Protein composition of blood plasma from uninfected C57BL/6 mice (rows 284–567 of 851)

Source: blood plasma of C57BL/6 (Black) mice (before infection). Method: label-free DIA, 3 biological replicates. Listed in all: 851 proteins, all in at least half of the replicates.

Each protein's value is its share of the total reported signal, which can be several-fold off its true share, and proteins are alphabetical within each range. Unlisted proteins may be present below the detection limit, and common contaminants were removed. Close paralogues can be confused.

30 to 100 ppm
Gene	Description
A2m	Alpha-2-macroglobulin-P
Albfm1	Albumin superfamily member 1
Cat	Catalase
Cela2a	Chymotrypsin-like elastase family member 2A
Gda	Guanine deaminase
H2-L	H-2 class I histocompatibility antigen, L-D alpha chain
H2-Q4	Histocompatibility 2, Q region locus 4
H2bc7/H2bc14/H2bc3/…	Histone H2B type 1-F/J/L
Hnrnpa1	Heterogeneous nuclear ribonucleoprotein A1
Icam1	Intercellular adhesion molecule 1
Ighv1-11	Immunoglobulin heavy variable V1-11
Ighv3-1	Immunoglobulin heavy variable 3-1
Igkv4-57	Immunoglobulin kappa variable 4-57
Il18bp	Interleukin-18-binding protein
Krt8	Keratin, type II cytoskeletal 8
Lap3	Cytosol aminopeptidase
Man1a1	Mannosyl-oligosaccharide 1,2-alpha-mannosidase IA
P01656	Ig kappa chain V-III region MOPC 70
P01665	Ig kappa chain V-III region PC 7043
Pigr	Polymeric immunoglobulin receptor
Psma2	Proteasome subunit alpha type-2
Psma3	Proteasome subunit alpha type-3
Psma6	Proteasome subunit alpha type-6
Psmb2	Proteasome subunit beta type-2
Rac2	Ras-related C3 botulinum toxin substrate 2
Ran	GTP-binding nuclear protein Ran
Reg3g	Regenerating islet-derived protein 3-gamma
Rnase4	Ribonuclease 4
S100a4	Protein S100-A4
Serpina3c	Serine protease inhibitor A3C
Tfpi	Tissue factor pathway inhibitor
Thbs1	Thrombospondin-1
Tkt	Transketolase
Txn	Thioredoxin
Ywhag	14-3-3 protein gamma

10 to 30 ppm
Symbol	Protein
Adgrf5	Adhesion G protein-coupled receptor F5
Adh5	Alcohol dehydrogenase class-3
Adk	Adenosine kinase
Ahcy	Adenosylhomocysteinase
Aldh1a1	Aldehyde dehydrogenase 1A1
Aldoa	Fructose-bisphosphate aldolase A
Aldob	Fructose-bisphosphate aldolase B
Anpep	Aminopeptidase N
Apof	Apolipoprotein F
Arpc4	Actin-related protein 2/3 complex subunit 4
Atic	Bifunctional purine biosynthesis protein ATIC
Atox1	Copper transport protein ATOX1
B4galt1	Beta-1,4-galactosyltransferase 1
Cd93	Complement component C1q receptor
Cdh1	Cadherin-1
Ceacam1	Cell adhesion molecule CEACAM1
Cela1	Chymotrypsin-like elastase family member 1
Cfl1	Cofilin-1
Chil3	Chitinase-like protein 3
Chit1	Chitotriosidase-1
Clic1	Chloride intracellular channel protein 1
Col3a1	Collagen alpha-1(III) chain
Colec10	Collectin-10
Colec11	Collectin-11
Crip1	Cysteine-rich protein 1
Ctbs	Di-N-acetylchitobiase
Ctsd	Cathepsin D
Ctss	Cathepsin S
Ctsz	Cathepsin Z
Dkk3	Dickkopf-related protein 3
Dnase1	Deoxyribonuclease-1
Dpep2	Dipeptidase 2
Dsg2	Desmoglein-2
Dstn	Destrin
Eef2	Elongation factor 2
Eif4a1	Eukaryotic initiation factor 4A-I
Eif5a	Eukaryotic translation initiation factor 5A-1
Eno1	Alpha-enolase
Enpp2	Autotaxin
Extl2	Exostosin-like 2
F11	Coagulation factor XI
F7	Coagulation factor VII
Fam20c	Extracellular serine/threonine protein kinase FAM20C
Fap	Prolyl endopeptidase FAP
Fbln5	Fibulin-5
Fcgbpl1	RIKEN cDNA 9530053A07 gene
Flt4	Vascular endothelial growth factor receptor 3
Gdi2	Rab GDP dissociation inhibitor beta
Ggh	Gamma-glutamyl hydrolase
Ghr	Growth hormone receptor
Glo1	Lactoylglutathione lyase
Gpi	Glucose-6-phosphate isomerase
Gstm1	Glutathione S-transferase Mu 1
Gstm2	Glutathione S-transferase Mu 2
H1-2/H1-4/H1-3	Histone H1.2
H1-5	Histone H1.5
H6pd	GDH/6PGL endoplasmic bifunctional protein
Hbq1b	Globin d1
Hmgb2	High mobility group protein B2
Hnrnpa2b1	Heterogeneous nuclear ribonucleoproteins A2/B1
Hp	Haptoglobin
Hsp90ab1	Heat shock protein HSP 90-beta
Hsp90b1	Endoplasmin
Hspa1b/Hspa1a	Heat shock 70 kDa protein 1B
Hspa4	Heat shock 70 kDa protein 4
Hspa5	Endoplasmic reticulum chaperone BiP
Hspe1	10 kDa heat shock protein, mitochondrial
Icoslg	ICOS ligand
Igfbp5	Insulin-like growth factor-binding protein 5
Ighv1-15	Immunoglobulin heavy variable 1-15
Ighv1-39	Immunoglobulin heavy variable 1-39
Ighv1-4	Immunoglobulin heavy variable 1-4
Ighv1-43	Immunoglobulin heavy variable V1-43
Ighv1-5	Immunoglobulin heavy variable V1-5
Ighv1-54	Immunoglobulin heavy variable V1-54
Ighv1-59	Immunoglobulin heavy variable V1-59
Ighv1-74	Ig heavy chain V region 102
Ighv1-78	Immunoglobulin heavy variable 1-78
Ighv1-81	Immunoglobulin heavy variable 1-81
Ighv1-9	Immunoglobulin heavy variable V1-9
Ighv13-2	Immunoglobulin heavy variable 13-2
Ighv2-5	Immunoglobulin heavy variable 2-5
Ighv2-9-1	Immunoglobulin heavy variable 2-9-1
Ighv5-12	Immunoglobulin heavy variable 5-12
Ighv5-16	Immunoglobulin heavy variable 5-16
Ighv5-2	Immunoglobulin heavy variable 5-2
Ighv5-4	Immunoglobulin heavy variable 5-4
Ighv5-9	Immunoglobulin heavy variable 5-9
Ighv5-9-1	Immunoglobulin heavy variable 5-9-1
Ighv8-5	Immunoglobulin heavy variable V8-5
Ighv8-8	Immunoglobulin heavy variable 8-8
Ighv9-1	Immunoglobulin heavy variable 9-1
Igkv12-41	Immunoglobulin kappa chain variable 12-41
Igkv13-84	Immunoglobulin kappa chain variable 13-84
Igkv14-130	Immunoglobulin kappa variable 14-130
Igkv3-2	Immunoglobulin kappa variable 3-2
Igkv4-53	Immunoglobulin kappa variable 4-53
Igkv4-70	Immunoglobulin kappa chain variable 4-70
Igkv6-13	Immunoglobulin kappa variable 6-13
Igkv8-19	Immunoglobulin kappa variable 8-19
Igkv9-124	Immunoglobulin kappa chain variable 9-124
Iglc2	Ig lambda-2 chain C region
Il1r2	Interleukin-1 receptor type 2
L1cam	Neural cell adhesion molecule L1
Lamp2	Lysosome-associated membrane glycoprotein 2
Lgals1	Galectin-1
Lipc	Hepatic triacylglycerol lipase
Ltf	Lactotransferrin
Mdh1	Malate dehydrogenase, cytoplasmic
Msn	Moesin
Mstn	Growth/differentiation factor 8
Mup10	Major urinary protein 10
Mup3	Major urinary protein 3
Myl12b	Myosin regulatory light chain 12B
Myl6	Myosin light polypeptide 6
Nucb1	Nucleobindin-1
Olfm1	Noelin
P01629	Ig kappa chain V-II region 2S1.3
Park7	Parkinson disease protein 7 homolog
Pcyox1	Prenylcysteine oxidase 1
Pebp1	Phosphatidylethanolamine-binding protein 1
Pepd	Xaa-Pro dipeptidase
Pgam1	Phosphoglycerate mutase 1
Pgam2	Phosphoglycerate mutase 2
Pgd	6-phosphogluconate dehydrogenase, decarboxylating
Pgk1	Phosphoglycerate kinase 1
Plxdc2	Plexin domain-containing protein 2
Proz	Vitamin K-dependent protein Z
Psma5	Proteasome subunit alpha type-5
Psmb10	Proteasome subunit beta type-10
Psmb3	Proteasome subunit beta type-3
Psmb5	Proteasome subunit beta type-5
Psmb7	Proteasome subunit beta type-7
Psmb8	Proteasome subunit beta type-8
Psme1	Proteasome activator complex subunit 1
Reg3b	Regenerating islet-derived protein 3-beta
S100a8	Protein S100-A8
Selenbp1	Methanethiol oxidase
Sell	L-selectin
Serpina1e	Alpha-1-antitrypsin 1-5
Serpinb1a	Leukocyte elastase inhibitor A
Serpinb6	Serpin B6
Sh3bgrl	Adapter Sh3bgrl
Slc3a2	Amino acid transporter heavy chain SLC3A2
Sord	Sorbitol dehydrogenase
Sparcl1	SPARC-like protein 1
Spink1	Serine protease inhibitor Kazal-type 1
Tb927.10.4560	elongation factor 2
Tb927.11.13020	calmodulin
Tb927.9.13650	ADP-ribosylation factor, putative
Tnc	Tenascin
Tpi1	Triosephosphate isomerase
Tpm3	Tropomyosin alpha-3 chain
Try5/Try4	Trypsin-5
Tuba3a	Tubulin alpha-3 chain
Ube2n	Ubiquitin-conjugating enzyme E2 N
Ube2v1/Ube2v2	Ubiquitin-conjugating enzyme E2 variant 1
Umod	Uromodulin
Vcam1	Vascular cell adhesion protein 1
Vcl	Vinculin
Vcp	Transitional endoplasmic reticulum ATPase
Wdr1	WD repeat-containing protein 1
Xdh	Xanthine dehydrogenase/oxidase
Ywhae	14-3-3 protein epsilon

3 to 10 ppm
Symbol	Protein name
Actr2	Actin-related protein 2
Adh1	Alcohol dehydrogenase 1
Akr1a1	Aldo-keto reductase family 1 member A1
Akr1b1	Aldo-keto reductase family 1 member B1
Angptl3	Angiopoietin-related protein 3
Angptl6	Angiopoietin-related protein 6
Antxr2	Anthrax toxin receptor 2
Anxa1	Annexin A1
Anxa2	Annexin A2
Arhgdia	Rho GDP-dissociation inhibitor 1
Arpc3	Actin-related protein 2/3 complex subunit 3
Calm4	Calmodulin-4
Calr	Calreticulin
Capza2	F-actin-capping protein subunit alpha-2
Cbr1	Carbonyl reductase [NADPH] 1
Cdc42	Cell division control protein 42 homolog
Ces2e	Pyrethroid hydrolase Ces2e
Ckb	Creatine kinase B-type
Cndp2	Cytosolic non-specific dipeptidase
Col11a2	Collagen alpha-2(XI) chain
Comp	Cartilage oligomeric matrix protein
Cotl1	Coactosin-like protein
Cstb	Cystatin-B
Ctrb1	Chymotrypsinogen B
Ctsl	Procathepsin L
Dars1	Aspartate--tRNA ligase, cytoplasmic
Dcn	Decorin
Dhrs11	Dehydrogenase/reductase SDR family member 11
Dpp4	Dipeptidyl peptidase 4
Erap1	Endoplasmic reticulum aminopeptidase 1
Esd	S-formylglutathione hydrolase
Ftl1	Ferritin light chain 1
Fus	RNA-binding protein FUS
G6pdx	Glucose-6-phosphate 1-dehydrogenase X
Ganab	Neutral alpha-glucosidase AB
Gnptg	N-acetylglucosamine-1-phosphotransferase subunit gamma
Got1	Aspartate aminotransferase, cytoplasmic
Gsr	Glutathione reductase, mitochondrial
Gstp1	Glutathione S-transferase P 1
Hint1	Adenosine 5'-monophosphoramidase HINT1
Hnrnpa3	Heterogeneous nuclear ribonucleoprotein A3
Hnrnpk	Heterogeneous nuclear ribonucleoprotein K
Icam2	Intercellular adhesion molecule 2
Igfbp4	Insulin-like growth factor-binding protein 4
Ighv1-50	Immunoglobulin heavy variable 1-50
Ighv11-1	Immunoglobulin heavy variable 11-1
Igkv4-63	Immunoglobulin kappa variable 4-63
Impa1	Inositol monophosphatase 1
Islr	Immunoglobulin superfamily containing leucine-rich repeat protein
Kctd12	BTB/POZ domain-containing protein KCTD12
Ldhb	L-lactate dehydrogenase B chain
Lrp1	Prolow-density lipoprotein receptor-related protein 1
Lrrn4	Leucine-rich repeat neuronal protein 4
Lta4h	Leukotriene A-4 hydrolase
Mfap4	Microfibril-associated glycoprotein 4
Myh9	Myosin-9
Ncl	Nucleolin
Nme1	Nucleoside diphosphate kinase A
Nrp1	Neuropilin-1
Oaf	Out at first protein homolog
P4hb	Protein disulfide-isomerase
Pcdh12	Protocadherin-12
Pdia3	Protein disulfide-isomerase A3
Ppp2cb/Ppp2ca	Serine/threonine-protein phosphatase 2A catalytic subunit beta isoform
Psmb9	Proteasome subunit beta type-9
Ptpa	Serine/threonine-protein phosphatase 2A activator
Ptprg	Receptor-type tyrosine-protein phosphatase gamma
Rap1b	Ras-related protein Rap-1b
Reln	Reelin
Rnh1	Ribonuclease inhibitor
Rpsa	Small ribosomal subunit protein uS2
Set	Protein SET
Sparc	SPARC
Spp1	Osteopontin
Sri	Sorcin
Tagln	Transgelin
Tagln2	Transgelin-2
Tln1	Talin-1
Tuba4a	Tubulin alpha-4A chain
Tubb2a	Tubulin beta-2A chain
Txnl1	Thioredoxin-like protein 1
Vasn	Vasorin
Vat1	Synaptic vesicle membrane protein VAT-1 homolog
Vnn1	Pantetheinase
Ywhaz	14-3-3 protein zeta/delta